## WD repeat-containing protein, putative (PF3D7_1004200), Plasmodium falciparum [Q8IJZ5]

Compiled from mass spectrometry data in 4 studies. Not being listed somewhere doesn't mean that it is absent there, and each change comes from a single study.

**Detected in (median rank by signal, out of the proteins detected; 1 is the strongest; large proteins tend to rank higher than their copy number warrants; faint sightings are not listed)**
- gametocytes	#1600 of 4300 (1 study)
- cultured cells (Plasmodium falciparum with Homo sapiens)	#1400 of 2600 (1 study)
- cultured cells	#1700 of 3800 (2 studies, 1600 to 1800)
- asexual blood stage (Plasmodium falciparum with Homo sapiens)	#2900 of 5900 (1 study)